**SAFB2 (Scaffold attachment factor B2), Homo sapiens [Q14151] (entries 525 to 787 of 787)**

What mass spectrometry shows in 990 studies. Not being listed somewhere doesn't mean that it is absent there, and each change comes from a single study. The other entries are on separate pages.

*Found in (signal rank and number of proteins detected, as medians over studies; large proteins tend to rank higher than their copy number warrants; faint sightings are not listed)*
• colorectal adenoma; no. 2600 of 5200 (2 studies, 1700 to 3500)
• coronary artery smooth muscle cells; no. 2300 of 4000 (1 study)
• A431/CCKBR cells; no. 2100 of 3500 (1 study)
• HepAD38 cells; no. 2400 of 4400 (1 study)
• dermal lymphatic endothelial cells; no. 2500 of 4600 (1 study)
• SCaBER cells; no. 2700 of 5400 (1 study)
• motor cortex; no. 2000 of 3000 (1 study)
• skull bone marrow; no. 2400 of 4300 (1 study)
• SK-N-BE(2)-C cells; no. 2500 of 4700 (1 study)
• CD34+ bone marrow cells; no. 2400 of 4100 (1 study)
• low-grade serous ovarian cancer cells; no. 2100 of 3400 (1 study)
• HPAF-II cells; no. 2600 of 4900 (1 study)
• adipose tissue mast cells; no. 2000 of 3000 (1 study)
• cerebellum; no. 2300 of 3800 (2 studies, 2100 to 2400)
• JSQ-3 cells; no. 2100 of 3300 (1 study)
• C-28/I2 cells; no. 2300 of 3800 (1 study)
• CD8+ T cell clones; no. 2000 of 2800 (1 study)
• liver; no. 2700 of 5300 (7 studies, 1700 to 4800)
• meibomian gland carcinoma cells; no. 2300 of 3800 (1 study)
• differentiated neurons; no. 2100 of 3200 (1 study)
• urothelial tumoroids; no. 2300 of 3800 (1 study)
• colon; no. 2800 of 5600 (2 studies, 2700 to 2900)
• MUTZ-3 cells; no. 2400 of 4200 (1 study)
• WPMY-1 cells; no. 2100 of 3100 (1 study)
• bone marrow stromal stem cells; no. 2300 of 3700 (1 study)
• mature monocyte-derived dendritic cells; no. 2300 of 3800 (1 study)
• gingival fibroblasts (Homo sapiens with Human alphaherpesvirus 1); no. 2700 of 5200 (1 study)
• intestinal organoid monolayers (Homo sapiens with microbial community); no. 3000 of 6300 (1 study)
• neural stem cells; no. 3500 of 8400 (2 studies, 1100 to 5900)
• GAMG cells; no. 3200 of 7000 (2 studies, 2300 to 4100)
• HK-2 cells (Homo sapiens with Severe acute respiratory syndrome coronavirus 2); no. 2500 of 4300 (1 study)
• H4 cells; no. 2800 of 5100 (1 study)
• prostate cancer organoids; no. 3300 of 7100 (1 study)
• luminal progenitor cells; no. 3000 of 5800 (1 study)
• olfactory mucosa; no. 2300 of 3300 (1 study)
• aortic smooth muscle cells; no. 2900 of 5300 (1 study)
• patient-derived tumoroids; no. 3200 of 6600 (1 study)
• oral squamous cell carcinoma; no. 2700 of 4600 (1 study)
• 3D bone model; no. 2300 of 3300 (1 study)
• iPSC-derived myoblasts; no. 3000 of 5700 (1 study)
• cardiac organoids; no. 2500 of 3900 (1 study)
• HCT116 cells; no. 3500 of 7400 (9 studies, middle half 1300 to 4400)
• KGN cells; no. 2600 of 4100 (1 study)
• peripheral blood leukocytes; no. 2600 of 4100 (1 study)
• bronchial epithelial cells (Homo sapiens with Severe acute respiratory syndrome coronavirus 2); no. 3000 of 5400 (1 study)
• bronchial epithelial cells (Homo sapiens with Severe acute respiratory syndrome-related coronavirus); no. 3000 of 5400 (1 study)
• transplanted colon organoids; no. 3400 of 6700 (1 study)
• N/TERT keratinocytes; no. 2800 of 4700 (1 study)
• liver metastasis; no. 3500 of 7000 (1 study)
• bronchial epithelial cells; no. 2800 of 4600 (2 studies, 2400 to 3200)
• CD4+ CAR-T cells; no. 3000 of 5100 (1 study)
• MDA-MB-231-LM2 cells; no. 3100 of 5600 (1 study)
• trophoblast stem cells; no. 2800 of 4400 (1 study)
• lung tumor; no. 3500 of 6800 (2 studies, 2300 to 4700)
• LNCaP cells; no. 3400 of 6400 (4 studies, 1100 to 4000)
• bone marrow mesenchymal stromal cells; no. 3000 of 4800 (2 studies, 2300 to 3600)
• Capan-2 cells; no. 3000 of 4900 (1 study)
• neutrophils; no. 3100 of 5000 (1 study)
• pluripotent stem cell-derived neurons; no. 2800 of 4100 (1 study)
• skin; no. 3100 of 5200 (3 studies, 2800 to 3700)
• prefrontal cortex; no. 4000 of 8500 (1 study)
• HPNE cells; no. 3100 of 4900 (1 study)
• jejunal enteroids; no. 3700 of 6700 (1 study)
• colon goblet cells; no. 3700 of 6800 (1 study)
• jejunal mucosa; no. 3700 of 6400 (1 study)
• pancreatic stroma; no. 3300 of 5300 (1 study)
• colon mucosa; no. 3100 of 4600 (2 studies, 2800 to 3400)
• head and neck squamous cell carcinoma tumor; no. 4500 of 9200 (1 study)
• bile duct; no. 3200 of 4600 (1 study)
• synovial fibroblasts; no. 3600 of 6000 (1 study)
• HLE-B3 cells; no. 3200 of 4600 (1 study)
• hippocampal graft (Homo sapiens with Mus musculus); no. 4200 of 7600 (1 study)
• myotubes; no. 3300 of 4800 (1 study)
• enteroids; no. 3800 of 6300 (1 study)
• exocrine pancreas parenchyma; no. 3700 of 5900 (1 study)
• thoracic aorta; no. 4200 of 6800 (1 study)
• IMR-90 cells; no. 4400 of 7500 (1 study)
• jejunal enterocytes; no. 4200 of 6200 (1 study)
• iPSC-derived endothelial cells; no. 4400 of 6700 (1 study)
• placenta barrier model; no. 4600 of 7000 (1 study)

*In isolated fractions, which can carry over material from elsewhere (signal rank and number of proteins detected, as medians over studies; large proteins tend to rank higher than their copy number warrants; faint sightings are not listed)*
• RPE1 cells, DNA-protein cross-links; no. 52 of 2200 (1 study)
• Huh7 cells, nucleus; no. 110 of 4200 (1 study)
• REH cells, nucleus; no. 88 of 1400 (1 study)
• Jurkat cells, nucleus; no. 130 of 1900 (1 study)
• HEK293 cells, exported nanoparticle-condensate complexes; no. 160 of 2500 (1 study)
• HEK293T cells, microsomes; no. 260 of 6400 (1 study)
• HEK293F cells, nucleus; no. 260 of 5100 (1 study)
• KBM-7 cells, chromatin; no. 270 of 3200 (1 study)
• BLaER1 cells, chromatin; no. 350 of 4800 (1 study)
• HEK293 cells, chromatin; no. 340 of 4500 (1 study)
• coronary artery endothelial cells, nucleus; no. 190 of 1200 (1 study)
• HEK293 cells, nucleus; no. 190 of 1200 (1 study)
• fibroblasts, nucleus (Homo sapiens with Murine respirovirus); no. 450 of 6600 (1 study)
• fibroblasts, nucleus; no. 460 of 6600 (1 study)
• H1299 cells, nuclear inclusions; no. 340 of 3300 (1 study)
• RPE1 cells, chromatin; no. 400 of 4600 (1 study)
• HEK293T cells, REEP5-positive ER membrane vesicles; no. 390 of 3700 (1 study)
• HAP1 cells, nucleus; no. 320 of 2400 (1 study)
• U2OS cells, chromatin; no. 420 of 3100 (1 study)
• KU812 cells, RNA-binding proteome; no. 300 of 1400 (1 study)
• HEK293 cells, Sarkosyl-soluble fraction; no. 520 of 3300 (1 study)
• foreskin fibroblasts, nucleus; no. 610 of 4500 (1 study)
• glioblastoma cells, mitochondria-associated membranes; no. 820 of 7500 (1 study)
• U2OS cells, microtubule-enriched residue; no. 520 of 2800 (1 study)
• K562 cells, lysosomal insoluble fraction; no. 600 of 3600 (1 study)
• K562 cells, NP-40-soluble fraction; no. 810 of 5400 (1 study)
• HEK293 cells, nucleoplasm; no. 680 of 3400 (1 study)
• MDA-MB-231 cells, nucleus; no. 850 of 4600 (1 study)
• engineered vascular tissue, ECM-enriched extract (guanidine); no. 1200 of 7800 (1 study)
• naive pluripotent stem cells, chromatin; no. 1000 of 5600 (1 study)
• MDA-MB-468 cells, culture medium; no. 670 of 2400 (1 study)
• HBEC34-KT cells, culture medium; no. 1000 of 5000 (1 study)
• U2OS cells, nucleus; no. 860 of 3100 (1 study)
• SU-DHL-5 cells, chromatin; no. 920 of 3400 (1 study)
• colorectal cancer cell lines, culture medium; no. 1000 of 4100 (1 study)
• pancreatic cancer cell lines, culture medium; no. 1100 of 4100 (1 study)
• lung cancer cell lines, culture medium; no. 1200 of 4100 (1 study)
• K562 cells, lysosomes; no. 1100 of 3700 (1 study)
• HEK293 cells, mitochondria; no. 1900 of 7000 (2 studies, 1800 to 2000)

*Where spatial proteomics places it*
• nucleus; U2OS cells, NCI-H1975 cells, NCI-H727 cells, liver, HEK293 cells, SGBS adipocytes, SGBS preadipocytes, iNeurons, CFBE41o- cells
• nucleus, including nucleolus; HCC827 cells, MCF7 cells, NCI-H322 cells, U251 cells

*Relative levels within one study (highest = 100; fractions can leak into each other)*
• embryonic stem cells 100, embryoid bodies 71, foreskin fibroblasts 50
• UT-7 cells 100, OCI-AML5 cells 85, HEL92.1.7 cells 82, OCI-AML2 cells 81, down to HL-60 cells 36
• A375 cells 100, RPMI-7951 cells 69, SH-4 cells 65, SK-MEL-1 cells 54, down to SK-MEL-3 cells 49
• induced pluripotent stem cells 100, HUVEC 32, iPSC-derived endothelial cells 24
• HEK293T cells 100, U2OS cells 73, RPE1 cells 67, HCT116 cells 49
• HuH-1 cells 100, Huh7 cells 98, Hep3B cells 92, HuH-6 cells 79, down to SNU-182 cells 42
• MIA PaCa-2 cells 100, SW1990 cells 79, Panc 10.05 cells 65, PANC-1 cells 60, down to AsPC-1 cells 53
• HuH-1 cells 100, Huh7 cells 98, Hep3B cells 92, Huh-6 cells 79, down to SNU-182 cells 42
• astrocytes membranes 100, GIN28 cells membranes 60, GIN8 cells membranes 29
• fractions of neural stem cells: nucleus 100, whole 10, cytosol 9

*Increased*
• chromatin fraction of human BLaER1 cells; 24 h after induction vs uninduced, both DMSO vehicle: 1.6-fold (n=3)
• human cultured cells; cysteine vs untreated: 1.9-fold (n=3)
• microdissected parenchymal regions of pancreas from pancreatic ductal adenocarcinoma patients; neoplastic parenchyma vs histologically healthy acinar parenchyma: 1.8-fold (n=9)
• human HFF-1 foreskin fibroblasts; HCMV infection (48 h) vs mock, in wild-type cells: 2-fold (n=4)
• human HFF-1 foreskin fibroblasts; HCMV infection (72 h) vs mock, in wild-type cells: 2-fold (n=4)
• human HFF-1 foreskin fibroblasts; HCMV infection (48 h) vs mock, in ZAP knockout cells: 1.8-fold (n=4)
• human HFF-1 foreskin fibroblasts; HCMV infection (72 h) vs mock, in ZAP knockout cells: 1.5-fold (n=4)
• human HMC3 microglial cells; narciclasine (24 h) vs DMSO: 1.7-fold (n=3)
• human HMC3 microglial cells; Torin2 (24 h) vs DMSO: 1.5-fold (n=3)
• human induced pluripotent stem cells 201B7 vs human dermal fibroblasts HDF1388 in culture; iPSC 201B7 vs parental dermal fibroblasts: 2.9-fold (n=3)
• human Ff-I01 iPSCs differentiated into hepatocyte-like cells in 2D culture; day 7 of differentiation vs day 0 iPSCs: 1.8-fold (n=3)
• human Ff-I01 iPSCs differentiated into hepatocyte-like cells in 2D culture; day 17 of differentiation vs day 0 iPSCs: 1.6-fold (n=2)
• liver tissue from patients with hepatocellular carcinoma; hepatocellular carcinoma tumor vs adjacent non-tumor tissue: 1.8-fold (n=124)
• early-stage non-small cell lung cancer tumours; large cell neuroendocrine carcinoma vs adenocarcinoma: 1.3-fold (n=10)
• human MCF-7 breast cancer cells FACS-sorted from 3D spheroids; co-culture with neural progenitor cells vs spheroids alone: 1.5-fold (n=4)
• human MKL-1 Merkel cell carcinoma cells; TA shRNA knockdown vs wild type (10 days): 1.9-fold (n=3)
• mitochondria isolated from COX4I1-knockout human MOLM-13 leukemia cells; wild-type COX4I1 cDNA vs empty vector: 2.5-fold (n=3)
• extracellular vesicles secreted by human MOLM-14 acute myeloid leukemia cells; 100 nM crenolanib vs DMSO control: 1.4-fold (n=3)
• sonicate fluid from arthroplasty components removed at revision surgery from people; periprosthetic joint infection vs non-infectious arthroplasty failure: 6.8-fold (n=24)
• patient-derived SU-DIPGXIII diffuse midline glioma cells; FB23-2 (8 µM, 24 h) vs DMSO: 1.5-fold (n=3)
• human SW620 colorectal cancer cells; oxaliplatin vs untreated, both with OGT knockdown: 2.3-fold (n=3)
• in vitro stimulated primary human T cells; chronic vs acute stimulation at day 6: 2.6-fold (n=3)

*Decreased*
• human 22Rv1 prostate cancer cells; PeS-9 (4 µM, 48 h) vs DMSO vehicle: 1.6-fold (n=3)
• human 22Rv1 prostate cancer cells vs human RWPE-1 benign prostate epithelial cells; 22Rv1 prostate cancer cells vs benign RWPE-1 cells, both in MEM: 2.6-fold (n=3)
• primary B cells isolated from human peripheral blood and cultured; EBV infection (4 days) vs uninfected: 1.3-fold (n=3)
• primary B cells isolated from human peripheral blood and cultured; EBV infection (14 days) vs uninfected: 1.4-fold (n=3)
• primary B cells isolated from human peripheral blood and cultured; EBV infection (28 days) vs uninfected: 1.3-fold (n=3)
• human cerebral organoids derived from stem cells; day 70 vs day 0 of differentiation: 1.4-fold (n=4)
• human cerebral organoids derived from stem cells; day 120 vs day 0 of differentiation: 1.5-fold (n=4)
• 10-week cortical organoids differentiated from human induced pluripotent stem cells vs human induced pluripotent stem cells (UCLiOO017-A-1 line); cortical organoids (IDMA medium) vs undifferentiated iPSCs: 7.5-fold (n=3)
• 10-week cortical organoids differentiated from human induced pluripotent stem cells vs human induced pluripotent stem cells (UCLiOO017-A-1 line); cortical organoids (BrainPhys medium) vs undifferentiated iPSCs: 27-fold (n=3)
• embryoid bodies differentiated from human H9 embryonic stem cells vs human H9 embryonic stem cells; embryoid body differentiation vs undifferentiated stem cells: 1.4-fold (n=3)
• embryoid bodies differentiated from human HS980 embryonic stem cells vs human HS980 embryonic stem cells; embryoid body differentiation vs undifferentiated stem cells: 1.4-fold (n=3)
• urea-soluble insoluble fraction of human HEK293 cells transfected with huntingtin exon 1 constructs; Httex1 72Q vs Httex1 16Q: 2.3-fold (n=3)
• human HEK293T cells; MG132 vs DMSO in cysteine-free medium: 1.8-fold (n=4)
• lysosomes purified from human HEK293T cells; LYSET knockout vs wild type: 2-fold (n=3)
• CD34-positive hematopoietic stem cells from mobilized peripheral blood of healthy donors, expanded in vitro; 14 days on 2D polystyrene vs day 0: 1.6-fold (n=4)
• CD34-positive hematopoietic stem cells from mobilized peripheral blood of healthy donors, expanded in vitro; 14 days on 3D PDMS scaffolds vs day 0: 2-fold (n=4)
• human induced pluripotent stem cells undergoing hepatogenic differentiation; day 12 of hepatogenic differentiation vs day 0 undifferentiated: 2.4-fold (n=4)
• human induced pluripotent stem cells undergoing hepatogenic differentiation; day 12 of HC3X differentiation vs day 0 undifferentiated: 2.2-fold (n=4)
• human hTERT RPE-1 retinal pigment epithelial cells; ionizing radiation-induced senescence vs proliferating cells: 1.8-fold (n=4)
• human hiPSC-derived Ngn2-induced neurons vs human hiPSCs; Ngn2-induced neurons (18 days) vs hiPSCs: 1.6-fold (n=2)
• H9 human embryonic stem cells differentiating into induced neurons by NGN2 induction; day 1 vs day 0 of neuronal differentiation: 1.4-fold (n=2)
• H9 human embryonic stem cells differentiating into induced neurons by NGN2 induction; day 2 vs day 0 of neuronal differentiation: 1.6-fold (n=2)
• H9 human embryonic stem cells differentiating into induced neurons by NGN2 induction; day 4 vs day 0 of neuronal differentiation: 1.8-fold (n=2)
• H9 human embryonic stem cells differentiating into induced neurons by NGN2 induction; day 6 vs day 0 of neuronal differentiation: 1.7-fold (n=2); this study has 3 more such comparisons
• human iPSC-derived cells carrying doxycycline-inducible NGN2, cultured feeder-free; day 7 of neuronal induction vs undifferentiated iPSCs: 2.1-fold (n=3)
• human iPSC-derived cells carrying doxycycline-inducible NGN2, cultured feeder-free; day 14 of neuronal induction vs undifferentiated iPSCs: 2.6-fold (n=3)
• human iPSC-derived cardiomyocytes; day 60 vs day 5 of maturation, cTnC D65A mutant: 3.4-fold (n=3)
• human iPSC-derived endothelial cells vs human induced pluripotent stem cells; iPSC-derived endothelial cells (day 21) vs undifferentiated iPSCs: 3.6-fold (n=3)
• lysosomes isolated by Lyso-IP from human K562 CRISPRi cells (total lysosomal extract); MYLIP knockdown vs non-targeting control: 1.7-fold (n=3)
• lysosomes isolated by Lyso-IP from human K562 CRISPRi cells (total lysosomal extract); ATP6V1E1 knockdown vs non-targeting control: 2.3-fold (n=3)
• fresh-frozen tumour tissue from patients with liver or bile duct cancers; hepatocellular carcinoma vs intrahepatic cholangiocarcinoma on normal liver: 2.7-fold (n=6)
• human LNCaP prostate cancer cells vs human RWPE-1 benign prostate epithelial cells; LNCaP prostate cancer cells vs benign RWPE-1 cells, both in MEM: 3.6-fold (n=3)
• human LUHMES cells differentiated towards neurons in culture; day 15 of differentiation vs day 0, wild type: 1.5-fold (n=3)
• human MDA-MB-231 breast cancer cells; palbociclib (7 days) vs DMSO, in serum-containing medium: 1.8-fold (n=2)
• human MDA-MB-231 breast cancer cells; palbociclib (7 days) vs DMSO, serum-free medium for the last 24 h: 1.5-fold (n=3)
• mitochondria isolated from human MOLM-13 Cas9-expressing leukemia cells; COX4I1 sgRNA vs control sgRNA: 2.6-fold (n=3)
• human NCI-H510 small cell lung cancer cells with doxycycline-inducible ONECUT2; ONECUT2 induction with doxycycline vs uninduced: 1.5-fold (n=4)
• human high-grade serous ovarian cancer cells; BCL2 inhibitor (72 h) vs DMSO: 1.9-fold (n=3)
• human high-grade serous ovarian cancer cells; MEK inhibitor (72 h) vs DMSO: 1.7-fold (n=3)
• human ReNcell neural stem cells differentiated into neurons; day 8 vs day 0 of neuronal induction, 2D culture: 1.5-fold (n=2)
• human ReNcell neural stem cells differentiated into neurons; day 18 vs day 0 of neuronal induction, 2D culture: 1.9-fold (n=2)
• human ReNcell neural stem cells differentiated into neurons; day 8 vs day 0 of neuronal induction, 3D culture: 1.6-fold (n=2)
• human ReNcell neural stem cells differentiated into neurons; day 18 vs day 0 of neuronal induction, 3D culture: 2.5-fold (n=2)
• human SH-SY5Y neuroblastoma cells; FT671 vs DMSO, undifferentiated: 1.6-fold (n=3)
• human SH-SY5Y neuroblastoma cells; retinoic acid then retinoic acid plus TPA in 3% FBS for 6 days vs undifferentiated: 1.6-fold (n=3)
• human SU-DHL-6 diffuse large B cell lymphoma cells; DOT1L inhibitor plus EZH2 inhibitor vs DMSO: 1.5-fold (n=4)
• undifferentiated human THP-1 monocytic cells; 20 nm ammonium gold nanoparticles (15 µg/mL, 24 h) vs untreated: 1.6-fold (n=3)
• human THP-1 cells; Semliki Forest virus infection vs mock: 1.6-fold (n=4)
• human WI-38 fibroblast cells; aging vs control: 1.8-fold

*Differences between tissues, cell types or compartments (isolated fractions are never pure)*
• Homo sapiens culture medium; CAF secretome vs colorectal cancer cell secretome: 1.5-fold lower (n=9)
• Homo sapiens; cancer-associated fibroblasts vs cancer cell lines: 1.5-fold lower (n=3)
• Homo sapiens CD4+ T cells; nucleus vs cytosol, resting cells: 11-fold higher (n=3)
• Homo sapiens cultured cells; nucleus vs cytoplasm in mock-infected cells: 100-fold higher (n=4)
• Homo sapiens; fibroblasts vs iPSCs: 1.5-fold lower (n=3)
• Homo sapiens; foreskin fibroblasts vs H9 embryonic stem cells: 1.4-fold lower (n=3)
• Homo sapiens; foreskin fibroblasts vs HS980 embryonic stem cells: 2-fold lower (n=3)
• Homo sapiens foreskin fibroblasts; nuclear vs cytoplasmic fraction, mock-infected: quantified only in Nucleus mock (n=3)
• Homo sapiens HEK293F cells; nuclear fraction vs cytoplasmic fraction: 47-fold higher (n=4)
• Homo sapiens; HUVECs vs iPSCs: 3.1-fold lower (n=3)
• Homo sapiens iPSC-derived cortical neurons; neurites vs somata, wild-type ZNF804A: 2.4-fold lower (n=5)
• human neural stem cells; nucleus vs whole cell input: 8.3-fold higher (n=4)
• human neural stem cells; nucleus vs cytosol: 10-fold higher (n=4)
• Homo sapiens; stroma vs tumor epithelium: 2-fold lower (n=15)
• Homo sapiens; SCC-25 cells vs HSC-6 cells: 2-fold lower (n=3)

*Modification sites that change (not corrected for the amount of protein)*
• K616 acetylation (Q14151): human HAP1 cells; HDAC3 knockout with catalytically inactive HDAC3 vs wild type: 1.6-fold higher (n=3)
• K83 acetylation (Q14151): human HAP1 cells; MS-275 (3 µM, 24 h) vs untreated: 1.3-fold higher (n=3)
• K83 acetylation (Q14151): human HAP1 cells; HDAC3 knockout with catalytically inactive HDAC3 vs wild type: 1.4-fold higher (n=3)
• K91 acetylation (Q14151): human HAP1 cells; HDAC3 knockout with catalytically inactive HDAC3 vs wild type: 1.6-fold higher (n=3)
• S109 phosphorylation (Q14151): human A549 cells; HBSS starvation (1 h) vs fed DMEM: 1.9-fold higher (n=6)
• S109 phosphorylation (Q14151): human PANC-1 pancreatic carcinoma cells; vvDD-IL2 vaccinia virus infection vs mock: 1.5-fold higher (n=4)
• S11 phosphorylation (Q14151): human SU-DHL-4 cells; additional 10% serum (10 min) vs untreated: 740-fold lower (n=4)
• S194 phosphorylation (Q14151): human HaCaT cells; 10% serum (10 min) vs untreated: 120-fold higher (n=4)
• S194 phosphorylation (Q14151): mononuclear cells from acute myeloid leukemia patient blood, snap-frozen; overnight delay vs direct processing, both snap-frozen: 7.3-fold higher (n=2)
• S194 phosphorylation (Q14151): human ML-1 cells; 10% serum (10 min) vs untreated: 1.6-fold higher (n=4)
• S194 phosphorylation (Q14151): human OVCAR5 ovarian cancer cells; cisplatin for 24 h vs untreated, V5 control cells: 2.4-fold lower (n=4)
• S194 phosphorylation (Q14151): human PANC-1 pancreatic carcinoma cells; vvDD-IL2 vaccinia virus infection vs mock: 3.1-fold lower (n=4)
• S194 phosphorylation (Q14151): human pluripotent stem cells differentiating into cerebral organoids; 4 days vs 0 min of differentiation: 1.3-fold lower (n=4)
• S194 phosphorylation (Q14151): human pluripotent stem cells differentiating into cerebral organoids; 8 days vs 0 min of differentiation: 1.6-fold lower (n=4)
• S195 phosphorylation (Q14151): human U251 glioblastoma cells; 10 µM L41 (72 h) vs untreated: 1.8-fold higher (n=4)
• S207 phosphorylation (Q14151): human D425 medulloblastoma cells; bFGF (50 ng/ml, 5 min) vs PBS, both with Prostetin pretreatment: 1.3-fold lower (n=3)
• S207 phosphorylation (Q14151): human retinal pigment epithelial cells; USP7 inhibitor (2 h) vs untreated: 1.3-fold higher (n=3)
• S207 phosphorylation (Q14151): human retinal pigment epithelial cells; okadaic acid vs untreated: 7.9-fold higher (n=3)
• S207 phosphorylation (Q14151): differentiated human SGBS adipocytes at day 12; 2 µM rosiglitazone vs solvent control: 6.8-fold higher (n=4)
• S207 phosphorylation (Q14151): differentiated human SGBS adipocytes at day 12 vs human SGBS preadipocytes; differentiated adipocytes (solvent) vs preadipocytes: 14-fold lower (n=4)
• S207 phosphorylation (Q14151): human skin-derived mast cells cultured from skin; SCF (8 min) vs untreated: 2.4-fold lower (n=3)
• S207 phosphorylation (Q14151): human U2OS cells; SP600125 (10 µM, 48 h) vs DMSO: 2.9-fold higher (n=3)
• S31 phosphorylation (Q14151): human skin-derived mast cells cultured from skin; SCF (8 min) vs untreated: quantified only in SCF 8 min (n=3)
• S513 phosphorylation (Q14151): human 59M ovarian cancer cells; CT45 siRNA vs control siRNA, untreated: 2.1-fold higher (n=4)
• S513 phosphorylation (Q14151): human A549 cells; HBSS starvation (1 h) vs fed DMEM: 1.8-fold higher (n=6)
• S513 phosphorylation (Q14151): human HCT116 cells; Salmonella infection (30 min) vs uninfected: 2.2-fold higher (n=3)
• S513 phosphorylation (Q14151): human HCT116 cells; Salmonella infection for 2 h vs 30 min: 1.6-fold lower (n=3)
• S513 phosphorylation (Q14151): human OVCAR5 ovarian cancer cells; cisplatin for 24 h vs untreated, V5-CT45 cells: 2.5-fold lower (n=4)
• S513 phosphorylation (Q14151): human retinal pigment epithelial cells; USP7 inhibitor (2 h) vs untreated: 1.5-fold higher (n=3)
• S513 phosphorylation (Q14151): human retinal pigment epithelial cells; USP7 inhibitor (4 h) vs untreated: 1.5-fold higher (n=2)
• S513 phosphorylation (Q14151): human retinal pigment epithelial cells; okadaic acid vs untreated: 2.1-fold higher (n=3)
• S513 phosphorylation (Q14151): human pluripotent stem cells differentiating into cerebral organoids; 4 days vs 0 min of differentiation: 2.1-fold higher (n=4)
• S513 phosphorylation (Q14151): human pluripotent stem cells differentiating into cerebral organoids; 8 days vs 0 min of differentiation: 2-fold higher (n=4)
• S513 phosphorylation (Q14151): human U2OS osteosarcoma cells; ionizing irradiation vs untreated, RNA-Bee lysis: 2.5-fold higher (n=3)
• S598 phosphorylation (Q14151): human retinal pigment epithelial cells; okadaic acid vs untreated: 2.7-fold lower (n=3)
• S603 phosphorylation (Q14151): human retinal pigment epithelial cells; okadaic acid vs untreated: 1.7-fold lower (n=3)
• S613 phosphorylation (Q14151): human OVCAR-8 ovarian cancer cells; brigatinib (2.5 µM, 24 h) vs untreated: 1.7-fold higher (n=3)
• S613 phosphorylation (Q14151): human PANC-1 pancreatic carcinoma cells; vvDD-IL2 vaccinia virus infection vs mock: 1.8-fold higher (n=4)
• S787 phosphorylation (Q14151): human HepG2 cells; 10% serum (10 min) vs untreated: 30-fold lower (n=4)
• S787 phosphorylation (Q14151): human pancreatic ductal adenocarcinoma cells; copanlisib plus subasumstat (24 h) vs vehicle control (24 h): 1.5-fold higher (n=3)
• S787 phosphorylation (Q14151): human pluripotent stem cells differentiating into cerebral organoids; 4 days vs 0 min of differentiation: 1.5-fold higher (n=4)
• S787 phosphorylation (Q14151): human pluripotent stem cells differentiating into cerebral organoids; 8 days vs 0 min of differentiation: 1.5-fold higher (n=4)
• S832 phosphorylation (Q14151): human PANC-1 pancreatic carcinoma cells; vvDD-IL2 vaccinia virus infection vs mock: 1.4-fold higher (n=4)
• T201 phosphorylation (Q14151): human NCI-H358 lung cancer cells; MRTX1257 (24 h) vs DMSO: 1.5-fold higher (n=4)
• T201 phosphorylation (Q14151): human OVCAR-8 ovarian cancer cells; brigatinib (2.5 µM, 24 h) vs untreated: 1.8-fold higher (n=3)
• T201 phosphorylation (Q14151): human SW837 colorectal cancer cells; MRTX1257 (24 h) vs DMSO: 1.3-fold higher (n=4)